Title: Aldehyde dehydrogenase (ALDH3A2), Equus caballus

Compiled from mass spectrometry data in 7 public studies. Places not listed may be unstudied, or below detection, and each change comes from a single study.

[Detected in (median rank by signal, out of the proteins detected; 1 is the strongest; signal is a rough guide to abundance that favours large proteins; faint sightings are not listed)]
* right ventricle; #180 of 4600 (1 study)
* left ventricle; #650 of 3600 (2 studies, 160 to 1100)
* right atrium; #710 of 3900 (2 studies, 210 to 1200)
* endometrium; #560 of 2000 (1 study)
* left atrium; #810 of 3100 (3 studies, 250 to 1100)
* deep digital flexor tendon; #960 of 3900 (1 study)
* superficial digital flexor tendon; #1100 of 4600 (1 study)
* common digital extensor tendon; #990 of 3800 (1 study)
* myofibroblasts; #1800 of 3200 (1 study)
* articular cartilage; #1800 of 3000 (1 study)